**Sema domain, immunoglobulin domain (Ig), transmembrane domain (TM) and short cytoplasmic domain, (Semaphorin) 4C (Predicted) (Sema4c), Rattus norvegicus**

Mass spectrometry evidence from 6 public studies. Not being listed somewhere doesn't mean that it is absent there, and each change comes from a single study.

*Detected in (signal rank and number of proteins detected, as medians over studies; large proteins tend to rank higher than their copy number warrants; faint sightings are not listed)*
- RCS cells; #1900 of 3400 (1 study)
- heart primordium; #3400 of 7200 (1 study)
- primitive heart tube; #4000 of 7100 (1 study)
- neurointermediate lobe of pituitary; #4500 of 7400 (2 studies, 4300 to 4600)
- INS-1E cells; #6900 of 10000 (1 study)

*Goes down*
- membrane-enriched fraction of rat L6 myoblast cell line differentiated into myotubes; 3 days of differentiation vs undifferentiated myoblasts: 1.5x (n=3)
- membrane-enriched fraction of rat L6 myoblast cell line differentiated into myotubes; 7-day myotubes vs undifferentiated myoblasts: 1.9x (n=3)
- rat RCS chondrosarcoma cells; Torin1 vs untreated, wild type: quantified only in WT (n=4)